## Human cerebrospinal fluid spiked with 1% whole blood versus unspiked fluid

Cerebrospinal fluid from four individuals was spiked with 1% whole blood and compared with the same fluid without added blood, modelling heavy contamination from a traumatic lumbar puncture. Red blood cells are rich in hemoglobin and many cytosolic enzymes, and are also a major reservoir of alpha-synuclein, a protein studied as a cerebrospinal fluid marker of Parkinson's disease.

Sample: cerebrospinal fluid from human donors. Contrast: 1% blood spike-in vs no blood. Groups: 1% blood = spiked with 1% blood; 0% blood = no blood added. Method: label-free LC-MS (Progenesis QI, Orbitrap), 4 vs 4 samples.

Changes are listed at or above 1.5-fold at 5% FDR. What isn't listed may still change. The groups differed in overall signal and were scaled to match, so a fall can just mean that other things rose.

Of 435 proteins compared, 133 were higher and 109 lower in “1% blood” than in “0% blood”.

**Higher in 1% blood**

| symbol | accession | name | fold | same direction in | q |
| --- | --- | --- | --- | --- | --- |
| HBB | P68871 | Hemoglobin subunit beta | 1300-fold | 4/4 | 1e-06 |
| GET3 | O43681 | ATPase GET3 | 1200-fold | 2/2 | 0.006 |
| TCP1 | P17987 | T-complex protein 1 subunit alpha | 1000-fold | 4/4 | 0.0002 |
| CYB5A | P00167 | Cytochrome b5 | 940-fold | 4/4 | 0.0002 |
| ACLY | P53396 | ATP-citrate synthase | 650-fold | 4/4 | 0.0002 |
| CA1 | P00915 | Carbonic anhydrase 1 | 360-fold | 4/4 | 1e-06 |
| GLRX | P35754 | Glutaredoxin-1 | 360-fold | 4/4 | 0.0001 |
| TXNL1 | O43396 | Thioredoxin-like protein 1 | 320-fold | 3/3 | 0.003 |
| GCLC | P48506 | Glutamate--cysteine ligase catalytic subunit | 300-fold | 4/4 | 0.006 |
| HBA1 | P69905 | Hemoglobin subunit alpha | 290-fold | 4/4 | 2e-05 |
| HBD | P02042 | Hemoglobin subunit delta | 230-fold | 4/4 | 2e-05 |
| SNCA | P37840 | Alpha-synuclein | 210-fold | 4/4 | 5e-05 |
| PRDX2 | P32119 | Peroxiredoxin-2 | 190-fold | 4/4 | 4e-06 |
| EPB42 | P16452 | Protein 4.2 | 190-fold | 4/4 | 5e-05 |
| GFUS | Q13630 | GDP-L-fucose synthase | 170-fold | 4/4 | 0.0001 |
| GNPTG | Q9UJJ9 | N-acetylglucosamine-1-phosphotransferase subunit gamma | 170-fold | 4/4 | 0.002 |
| AK1 | P00568 | Adenylate kinase isoenzyme 1 | 160-fold | 4/4 | 5e-05 |
| SLC4A1 | P02730 | Band 3 anion transport protein | 160-fold | 4/4 | 4e-06 |
| RAD23A | P54725 | UV excision repair protein RAD23 homolog A | 150-fold | 4/4 | 0.0007 |
| USP5 | P45974 | Ubiquitin carboxyl-terminal hydrolase 5 | 140-fold | 4/4 | 0.0002 |
| GSTO1 | P78417 | Glutathione S-transferase omega-1 | 130-fold | 4/4 | 7e-05 |
| AHCY | P23526 | Adenosylhomocysteinase | 130-fold | 4/4 | 0.0003 |
| USP14 | P54578 | Ubiquitin carboxyl-terminal hydrolase 14 | 130-fold | 3/3 | 0.001 |
| BLVRB | P30043 | Flavin reductase (NADPH) | 120-fold | 4/4 | 4e-06 |
| BPGM | P07738 | Bisphosphoglycerate mutase | 120-fold | 4/4 | 3e-05 |
| UBE2L3 | P68036 | Ubiquitin-conjugating enzyme E2 L3 | 110-fold | 4/4 | 0.002 |
| PSME1 | Q06323 | Proteasome activator complex subunit 1 | 100-fold | 4/4 | 0.0007 |
| CAT | P04040 | Catalase | 99-fold | 4/4 | 3e-06 |
| CA2 | P00918 | Carbonic anhydrase 2 | 96-fold | 4/4 | 3e-06 |
| ALAD | P13716 | Delta-aminolevulinic acid dehydratase | 89-fold | 4/4 | 5e-05 |
| OLA1 | Q9NTK5 | Obg-like ATPase 1 | 88-fold | 4/4 | 0.0004 |
| MPST | P25325 | 3-mercaptopyruvate sulfurtransferase | 87-fold | 4/4 | 0.0003 |
| ADD2 | P35612 | Beta-adducin | 85-fold | 4/4 | 0.006 |
| DPP3 | Q9NY33 | Dipeptidyl peptidase 3 | 76-fold | 4/4 | 0.0006 |
| PSMA4 | P25789 | Proteasome subunit alpha type-4 | 69-fold | 4/4 | 0.0003 |
| HMBS | P08397 | Porphobilinogen deaminase | 69-fold | 4/4 | 8e-05 |
| GAPDH | P04406 | Glyceraldehyde-3-phosphate dehydrogenase | 67-fold | 4/4 | 7e-06 |
| MYH9 | P35579 | Myosin-9 | 66-fold | 4/4 | 0.0006 |
| NAPRT | Q6XQN6 | Nicotinate phosphoribosyltransferase | 63-fold | 4/4 | 0.0006 |
| PGD | P52209 | 6-phosphogluconate dehydrogenase, decarboxylating | 62-fold | 4/4 | 0.0002 |
| SPTA1 | P02549 | Spectrin alpha chain, erythrocytic 1 | 59-fold | 4/4 | 7e-05 |
| PRDX6 | P30041 | Peroxiredoxin-6 | 59-fold | 4/4 | 2e-05 |
| CFL1 | P23528 | Cofilin-1 | 59-fold | 4/4 | 5e-05 |
| SPTB | P11277 | Spectrin beta chain, erythrocytic | 54-fold | 4/4 | 5e-05 |
| EPB41 | P11171 | Protein 4.1 | 50-fold | 4/4 | 0.0001 |
| H4C1 | P62805 | Histone H4 | 49-fold | 4/4 | 0.0002 |
| LTA4H | P09960 | Leukotriene A-4 hydrolase | 48-fold | 4/4 | 0.003 |
| APEH | P13798 | Acylamino-acid-releasing enzyme | 47-fold | 4/4 | 7e-05 |
| ADD1 | P35611 | Alpha-adducin | 45-fold | 4/4 | 0.003 |
| HSPA8 | P11142 | Heat shock cognate 71 kDa protein | 45-fold | 4/4 | 0.0006 |
| APOB | P04114 | Apolipoprotein B-100 | 44-fold | 4/4 | 4e-06 |
| ANK1 | P16157 | Ankyrin-1 | 43-fold | 4/4 | 9e-05 |
| TGM2 | P21980 | Protein-glutamine gamma-glutamyltransferase 2 | 40-fold | 4/4 | 0.002 |
| APOA1 | P02647 | Apolipoprotein A-I | 38-fold | 4/4 | 2e-05 |
| SELENBP1 | Q13228 | Methanethiol oxidase | 38-fold | 4/4 | 3e-05 |
| APOA2 | P02652 | Apolipoprotein A-II | 37-fold | 4/4 | 0.0003 |
| HEBP1 | Q9NRV9 | Heme-binding protein 1 | 37-fold | 4/4 | 0.0002 |
| BLVRA | P53004 | Biliverdin reductase A | 34-fold | 4/4 | 0.001 |
| IGHM | P01871 | Immunoglobulin heavy constant mu | 34-fold | 4/4 | 0.0001 |
| PRDX1 | Q06830 | Peroxiredoxin-1 | 32-fold | 4/4 | 5e-05 |
| PSMA6 | P60900 | Proteasome subunit alpha type-6 | 32-fold | 4/4 | 0.002 |
| PNP | P00491 | Purine nucleoside phosphorylase | 31-fold | 4/4 | 5e-05 |
| FABP5 | Q01469 | Fatty acid-binding protein 5 | 28-fold | 3/3 | 0.008 |
| RNH1 | P13489 | Ribonuclease inhibitor | 27-fold | 4/4 | 0.0007 |
| PFN1 | P07737 | Profilin-1 | 26-fold | 4/4 | 0.0003 |
| PPBP | P02775 | Platelet basic protein | 26-fold | 4/4 | 0.0002 |
| HBQ1 | P09105 | Hemoglobin subunit theta-1 | 26-fold | 4/4 | 0.0001 |
| RAN | P62826 | GTP-binding nuclear protein Ran | 24-fold | 4/4 | 0.007 |
| YWHAE | P62258 | 14-3-3 protein epsilon | 23-fold | 4/4 | 0.0004 |
| STIP1 | P31948 | Stress-induced-phosphoprotein 1 | 22-fold | 4/4 | 0.01 |
| CCT6A | P40227 | T-complex protein 1 subunit zeta | 21-fold | 4/4 | 0.004 |
| VCP | P55072 | Transitional endoplasmic reticulum ATPase | 21-fold | 4/4 | 0.0003 |
| MPP1 | Q00013 | 55 kDa erythrocyte membrane protein | 20-fold | 4/4 | 0.0003 |
| IGFALS | P35858 | Insulin-like growth factor-binding protein complex acid labile subunit | 19-fold | 4/4 | 0.002 |
| CAPN1 | P07384 | Calpain-1 catalytic subunit | 17-fold | 4/4 | 0.005 |
| NSFL1C | Q9UNZ2 | NSFL1 cofactor p47 | 15-fold | 4/4 | 0.02 |
| SERPINA6 | P08185 | Corticosteroid-binding globulin | 15-fold | 4/4 | 0.0002 |
| SLC2A1 | P11166 | Solute carrier family 2, facilitated glucose transporter member 1 | 14-fold | 4/4 | 0.0007 |
| LDHB | P07195 | L-lactate dehydrogenase B chain | 14-fold | 4/4 | 0.0001 |
| CA3 | P07451 | Carbonic anhydrase 3 | 14-fold | 4/4 | 0.0001 |
| TXN | P10599 | Thioredoxin | 13-fold | 4/4 | 0.001 |
| YWHAZ | P63104 | 14-3-3 protein zeta/delta | 13-fold | 4/4 | 0.003 |
| SERPINA1 | P01009 | Alpha-1-antitrypsin | 13-fold | 4/4 | 7e-05 |
| PGK1 | P00558 | Phosphoglycerate kinase 1 | 12-fold | 4/4 | 0.0007 |
| ESD | P10768 | S-formylglutathione hydrolase | 12-fold | 4/4 | 0.001 |
| UBA1 | P22314 | Ubiquitin-like modifier-activating enzyme 1 | 12-fold | 4/4 | 0.001 |
| PSMC1 | P62191 | 26S proteasome regulatory subunit 4 | 11-fold | 4/4 | 0.01 |
| SERPING1 | P05155 | Plasma protease C1 inhibitor | 11-fold | 4/4 | 7e-05 |
| SH3BGRL | O75368 | Adapter SH3BGRL | 11-fold | 4/4 | 0.004 |
| F13A1 | P00488 | Coagulation factor XIII A chain | 10-fold | 4/4 | 0.03 |
| LDHA | P00338 | L-lactate dehydrogenase A chain | 10-fold | 4/4 | 0.002 |
| ATIC | P31939 | Bifunctional purine biosynthesis protein ATIC | 10-fold | 4/4 | 0.002 |
| HSPB1 | P04792 | Heat shock protein beta-1 | 8.5-fold | 4/4 | 0.002 |
| ALDOA | P04075 | Fructose-bisphosphate aldolase A | 8.5-fold | 4/4 | 0.006 |
| TLN1 | Q9Y490 | Talin-1 | 8.5-fold | 4/4 | 0.0004 |
| PARK7 | Q99497 | Parkinson disease protein 7 | 8.2-fold | 4/4 | 0.001 |
| SERPINA5 | P05154 | Plasma serine protease inhibitor | 7.9-fold | 4/4 | 0.01 |
| TPI1 | P60174 | Triosephosphate isomerase | 7.4-fold | 4/4 | 0.0004 |
| PPIA | P62937 | Peptidyl-prolyl cis-trans isomerase A | 7.3-fold | 4/4 | 0.0006 |
| FLNA | P21333 | Filamin-A | 6.8-fold | 4/4 | 0.003 |
| HGFAC | Q04756 | Hepatocyte growth factor activator serine protease | 6.7-fold | 4/4 | 0.002 |
| RARRES2 | Q99969 | Retinoic acid receptor responder protein 2 | 5.2-fold | 4/4 | 0.003 |
| APOA4 | P06727 | Apolipoprotein A-IV | 5.2-fold | 4/4 | 0.0005 |
| SLC3A2 | P08195 | Amino acid transporter heavy chain SLC3A2 | 4.9-fold | 4/4 | 0.003 |
| SEMA6D | Q8NFY4 | Semaphorin-6D | 4.9-fold | 4/4 | 0.009 |
| PCMT1 | P22061 | Protein-L-isoaspartate(D-aspartate) O-methyltransferase | 4.9-fold | 4/4 | 0.04 |
| ITIH1 | P19827 | Inter-alpha-trypsin inhibitor heavy chain H1 | 4.6-fold | 4/4 | 0.002 |
| ISLR | O14498 | Immunoglobulin superfamily containing leucine-rich repeat protein | 4.5-fold | 4/4 | 0.02 |
| LTF | P02788 | Lactotransferrin | 4.4-fold | 4/4 | 0.004 |
| APOE | P02649 | Apolipoprotein E | 4.2-fold | 4/4 | 0.0002 |
| APOM | O95445 | Apolipoprotein M | 4-fold | 4/4 | 0.03 |
| DSP | P15924 | Desmoplakin | 3.8-fold | 4/4 | 0.04 |
| CPN2 | P22792 | Carboxypeptidase N subunit 2 | 3.6-fold | 4/4 | 0.01 |
| C4B | P0C0L5 | Complement C4-B | 3.5-fold | 4/4 | 0.002 |
| ITIH2 | P19823 | Inter-alpha-trypsin inhibitor heavy chain H2 | 3.5-fold | 4/4 | 0.002 |
| C4A | P0C0L4 | Complement C4-A | 3.5-fold | 4/4 | 0.005 |
| ENO1 | P06733 | Alpha-enolase | 3.4-fold | 4/4 | 0.01 |
| CUTA | O60888 | Protein CutA | 3.4-fold | 4/4 | 0.002 |
| GOT1 | P17174 | Aspartate aminotransferase, cytoplasmic | 3.3-fold | 4/4 | 0.01 |
| MDH1 | P40925 | Malate dehydrogenase, cytoplasmic | 2.7-fold | 4/4 | 0.004 |
| C4BPA | P04003 | C4b-binding protein alpha chain | 2.7-fold | 4/4 | 0.04 |
| ITIH4 | Q14624 | Inter-alpha-trypsin inhibitor heavy chain H4 | 2.6-fold | 4/4 | 0.003 |
| GPX3 | P22352 | Glutathione peroxidase 3 | 2.5-fold | 4/4 | 0.02 |
| KLKB1 | P03952 | Plasma kallikrein | 2.4-fold | 4/4 | 0.02 |
| HSPA5 | P11021 | Endoplasmic reticulum chaperone BiP | 2.3-fold | 4/4 | 0.02 |
| OMD | Q99983 | Osteomodulin | 2.3-fold | 4/4 | 0.03 |
| CDH13 | P55290 | Cadherin-13 | 2.2-fold | 4/4 | 0.04 |
| OGN | P20774 | Mimecan | 2.1-fold | 4/4 | 0.007 |
| SEZ6L2 | Q6UXD5 | Seizure 6-like protein 2 | 2-fold | 4/4 | 0.04 |
| SERPINF2 | P08697 | Alpha-2-antiplasmin | 1.9-fold | 4/4 | 0.04 |
| A2M | P01023 | Alpha-2-macroglobulin | 1.9-fold | 4/4 | 0.004 |
| AGT | P01019 | Angiotensinogen | 1.8-fold | 4/4 | 0.009 |
| PLTP | P55058 | Phospholipid transfer protein | 1.8-fold | 4/4 | 0.04 |

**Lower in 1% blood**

| gene name | protein id | protein | fold | same direction in | q |
| --- | --- | --- | --- | --- | --- |
| PI16 | Q6UXB8 | Peptidase inhibitor 16 | 100-fold | 4/4 | 0.03 |
| ADAMTS1 | Q9UHI8 | A disintegrin and metalloproteinase with thrombospondin motifs 1 | 46-fold | 4/4 | 0.0003 |
| PRELP | P51888 | Prolargin | 41-fold | 4/4 | 0.003 |
| ATP6AP2 | O75787 | Renin receptor | 19-fold | 4/4 | 0.006 |
| TNXB | P22105 | Tenascin-X | 17-fold | 4/4 | 0.005 |
| LMAN2 | Q12907 | Vesicular integral-membrane protein VIP36 | 14-fold | 4/4 | 0.005 |
| CHRDL1 | Q9BU40 | Chordin-like protein 1 | 14-fold | 4/4 | 0.009 |
| EFEMP2 | O95967 | EGF-containing fibulin-like extracellular matrix protein 2 | 13-fold | 4/4 | 0.003 |
| IGFBP6 | P24592 | Insulin-like growth factor-binding protein 6 | 12-fold | 4/4 | 3e-05 |
| PSAP | P07602 | Prosaposin | 10-fold | 4/4 | 0.003 |
| CGREF1 | Q99674 | Cell growth regulator with EF hand domain protein 1 | 10-fold | 4/4 | 0.003 |
| RNASE1 | P07998 | Ribonuclease pancreatic | 9.2-fold | 4/4 | 7e-05 |
| PTGDS | P41222 | Prostaglandin-H2 D-isomerase | 9-fold | 4/4 | 3e-05 |
| PTPRD | P23468 | Receptor-type tyrosine-protein phosphatase delta | 8.5-fold | 4/4 | 0.004 |
| NICOL1 | Q5BLP8 | NELL2-interacting cell ontogeny regulator 1 | 8.3-fold | 4/4 | 0.002 |
| IGFBP2 | P18065 | Insulin-like growth factor-binding protein 2 | 8.3-fold | 4/4 | 0.01 |
| CD44 | P16070 | CD44 antigen | 7.4-fold | 4/4 | 0.0004 |
| MCAM | P43121 | Cell surface glycoprotein MUC18 | 7.2-fold | 4/4 | 0.002 |
| CTSZ | Q9UBR2 | Cathepsin Z | 7-fold | 4/4 | 0.005 |
| PTN | P21246 | Pleiotrophin | 7-fold | 4/4 | 0.01 |
| LAMC1 | P11047 | Laminin subunit gamma-1 | 7-fold | 4/4 | 0.01 |
| RGMA | Q96B86 | Repulsive guidance molecule A | 6-fold | 4/4 | 0.009 |
| MEGF10 | Q96KG7 | Multiple epidermal growth factor-like domains protein 10 | 6-fold | 4/4 | 0.002 |
| PCOLCE | Q15113 | Procollagen C-endopeptidase enhancer 1 | 5.8-fold | 4/4 | 0.002 |
| PDYN | P01213 | Proenkephalin-B | 5.6-fold | 4/4 | 0.03 |
| AXL | P30530 | Tyrosine-protein kinase receptor UFO | 5.6-fold | 4/4 | 0.01 |
| NPC2 | P61916 | NPC intracellular cholesterol transporter 2 | 5.5-fold | 4/4 | 0.0003 |
| CD59 | P13987 | CD59 glycoprotein | 5.4-fold | 4/4 | 0.01 |
| LTBP2 | Q14767 | Latent-transforming growth factor beta-binding protein 2 | 5.3-fold | 4/4 | 0.009 |
| KLK6 | Q92876 | Kallikrein-6 | 5.2-fold | 4/4 | 8e-05 |
| RNASE4 | P34096 | Ribonuclease 4 | 5.2-fold | 4/4 | 0.02 |
| IGLV1-40 | P01703 | Immunoglobulin lambda variable 1-40 | 5.2-fold | 4/4 | 0.008 |
| CBLN3 | Q6UW01 | Cerebellin-3 | 5.2-fold | 4/4 | 0.006 |
| FBLN1 | P23142 | Fibulin-1 | 5.1-fold | 4/4 | 0.0001 |
| BCAN | Q96GW7 | Brevican core protein | 5.1-fold | 4/4 | 0.0004 |
| EFEMP1 | Q12805 | EGF-containing fibulin-like extracellular matrix protein 1 | 4.9-fold | 4/4 | 0.0001 |
| LTBP1 | Q14766 | Latent-transforming growth factor beta-binding protein 1 | 4.9-fold | 4/4 | 0.01 |
| PCDH1 | Q08174 | Protocadherin-1 | 4.8-fold | 4/4 | 0.02 |
| DNER | Q8NFT8 | Delta and Notch-like epidermal growth factor-related receptor | 4.8-fold | 4/4 | 0.02 |
| PLXNB2 | O15031 | Plexin-B2 | 4.7-fold | 4/4 | 0.008 |
| DKK3 | Q9UBP4 | Dickkopf-related protein 3 | 4.7-fold | 4/4 | 0.0001 |
| ICOSLG | O75144 | ICOS ligand | 4.4-fold | 4/4 | 0.03 |
| SPOCK3 | Q9BQ16 | Testican-3 | 4.1-fold | 4/4 | 0.03 |
| CYCS | P99999 | Cytochrome c | 3.8-fold | 4/4 | 0.05 |
| GC | P02774 | Vitamin D-binding protein | 3.7-fold | 4/4 | 0.0006 |
| THY1 | P04216 | Thy-1 membrane glycoprotein | 3.7-fold | 4/4 | 0.02 |
| SERPINI1 | Q99574 | Neuroserpin | 3.7-fold | 4/4 | 0.008 |
| CSF1 | P09603 | Macrophage colony-stimulating factor 1 | 3.6-fold | 4/4 | 0.01 |
| NELL2 | Q99435 | Protein kinase C-binding protein NELL2 | 3.6-fold | 4/4 | 0.0006 |
| CNTN1 | Q12860 | Contactin-1 | 3.5-fold | 4/4 | 0.003 |
| CHL1 | O00533 | Neural cell adhesion molecule L1-like protein | 3.5-fold | 4/4 | 0.0009 |
| SCRG1 | O75711 | Scrapie-responsive protein 1 | 3.4-fold | 4/4 | 0.01 |
| PPIB | P23284 | Peptidyl-prolyl cis-trans isomerase B | 3.4-fold | 4/4 | 0.02 |
| PLG | P00747 | Plasminogen | 3.3-fold | 4/4 | 0.004 |
| CLSTN1 | O94985 | Calsyntenin-1 | 3.2-fold | 4/4 | 0.003 |
| ALCAM | Q13740 | CD166 antigen | 3.2-fold | 4/4 | 0.007 |
| ENPP2 | Q13822 | Autotaxin | 3.2-fold | 4/4 | 0.001 |
| C16orf89 | Q6UX73 | UPF0764 protein C16orf89 | 3.1-fold | 4/4 | 0.04 |
| IGKV3-15 | P01624 | Immunoglobulin kappa variable 3-15 | 3.1-fold | 4/4 | 0.04 |
| COL1A1 | P02452 | Collagen alpha-1(I) chain | 3.1-fold | 4/4 | 0.009 |
| HYOU1 | Q9Y4L1 | Hypoxia up-regulated protein 1 | 3-fold | 4/4 | 0.03 |
| NTM | Q9P121 | Neurotrimin | 3-fold | 4/4 | 0.002 |
| PCSK1N | Q9UHG2 | ProSAAS | 2.9-fold | 4/4 | 0.001 |
| IGFBP7 | Q16270 | Insulin-like growth factor-binding protein 7 | 2.9-fold | 4/4 | 0.002 |
| AMBP | P02760 | Protein AMBP | 2.8-fold | 4/4 | 0.002 |
| NCAM1 | P13591 | Neural cell adhesion molecule 1 | 2.8-fold | 4/4 | 0.002 |
| C7 | P10643 | Complement component C7 | 2.8-fold | 4/4 | 0.002 |
| NEGR1 | Q7Z3B1 | Neuronal growth regulator 1 | 2.8-fold | 4/4 | 0.01 |
| B2M | P61769 | Beta-2-microglobulin | 2.8-fold | 4/4 | 0.002 |
| CST3 | P01034 | Cystatin-C | 2.7-fold | 4/4 | 0.001 |
| CADM1 | Q9BY67 | Cell adhesion molecule 1 | 2.7-fold | 4/4 | 0.006 |
| TF | P02787 | Serotransferrin | 2.7-fold | 4/4 | 0.0005 |
| AHSG | P02765 | Alpha-2-HS-glycoprotein | 2.7-fold | 4/4 | 0.008 |
| SPOCK1 | Q08629 | Testican-1 | 2.6-fold | 4/4 | 0.02 |
| DAG1 | Q14118 | Dystroglycan 1 | 2.5-fold | 4/4 | 0.009 |
| ECM1 | Q16610 | Extracellular matrix protein 1 | 2.5-fold | 4/4 | 0.004 |
| FN1 | P02751 | Fibronectin | 2.4-fold | 4/4 | 0.002 |
| CFI | P05156 | Complement factor I | 2.3-fold | 4/4 | 0.01 |
| CRTAC1 | Q9NQ79 | Cartilage acidic protein 1 | 2.3-fold | 4/4 | 0.003 |
| COL6A1 | P12109 | Collagen alpha-1(VI) chain | 2.2-fold | 4/4 | 0.009 |
| EFNB2 | P52799 | Ephrin-B2 | 2.2-fold | 4/4 | 0.04 |
| IGHA2 | P01877 | Immunoglobulin heavy constant alpha 2 | 2.2-fold | 4/4 | 0.01 |
| NRCAM | Q92823 | Neuronal cell adhesion molecule | 2.2-fold | 4/4 | 0.003 |
| CPB2 | Q96IY4 | Carboxypeptidase B2 | 2.2-fold | 4/4 | 0.02 |
| FCGBP | Q9Y6R7 | IgGFc-binding protein | 2.2-fold | 4/4 | 0.01 |
| HPX | P02790 | Hemopexin | 2.1-fold | 4/4 | 0.007 |
| CTSD | P07339 | Cathepsin D | 2.1-fold | 4/4 | 0.01 |
| CFD | P00746 | Complement factor D | 2.1-fold | 4/4 | 0.02 |
| OPCML | Q14982 | Opioid-binding protein/cell adhesion molecule | 2-fold | 4/4 | 0.02 |
| SPARCL1 | Q14515 | SPARC-like protein 1 | 2-fold | 4/4 | 0.009 |
| RBP4 | P02753 | Retinol-binding protein 4 | 2-fold | 4/4 | 0.02 |
| C1S | P09871 | Complement C1s subcomponent | 2-fold | 4/4 | 0.01 |
| ORM1 | P02763 | Alpha-1-acid glycoprotein 1 | 2-fold | 4/4 | 0.009 |
| IGHG2 | P01859 | Immunoglobulin heavy constant gamma 2 | 1.9-fold | 4/4 | 0.003 |
| CFB | P00751 | Complement factor B | 1.9-fold | 4/4 | 0.009 |
| LGALS3BP | Q08380 | Galectin-3-binding protein | 1.9-fold | 4/4 | 0.02 |
| TGFBI | Q15582 | Transforming growth factor-beta-induced protein ig-h3 | 1.8-fold | 4/4 | 0.04 |
| TTR | P02766 | Transthyretin | 1.8-fold | 4/4 | 0.005 |
| APP | P05067 | Amyloid-beta precursor protein | 1.8-fold | 4/4 | 0.02 |
| VGF | O15240 | Neurosecretory protein VGF | 1.8-fold | 4/4 | 0.02 |
| CLEC3B | P05452 | Tetranectin | 1.8-fold | 4/4 | 0.02 |
| IGKC | P01834 | Immunoglobulin kappa constant | 1.7-fold | 4/4 | 0.009 |
| C1R | P00736 | Complement C1r subcomponent | 1.7-fold | 4/4 | 0.02 |
| GSN | P06396 | Gelsolin | 1.7-fold | 4/4 | 0.007 |
| MEGF8 | Q7Z7M0 | Multiple epidermal growth factor-like domains protein 8 | 1.7-fold | 4/4 | 0.05 |
| CPE | P16870 | Carboxypeptidase E | 1.7-fold | 4/4 | 0.02 |
| FGG | P02679 | Fibrinogen gamma chain | 1.6-fold | 4/4 | 0.03 |
| CLU | P10909 | Clusterin | 1.5-fold | 4/4 | 0.02 |
| KNG1 | P01042 | Kininogen-1 | 1.5-fold | 4/4 | 0.03 |

Increases are dominated by red-cell proteins such as hemoglobin chains, carbonic anhydrases, band 3, protein 4.2, peroxiredoxin-2 and catalase, with alpha-synuclein up roughly 200-fold, showing how readily blood can swamp its measurement in cerebrospinal fluid. Plasma proteins like IgM also rise. The many brain- and matrix-derived proteins that fall, such as prostaglandin-H2 D-isomerase, IGFBP2 and DKK3, reflect suppression of cerebrospinal fluid signals by the flood of blood proteins in label-free analysis rather than any real reduction in their amounts.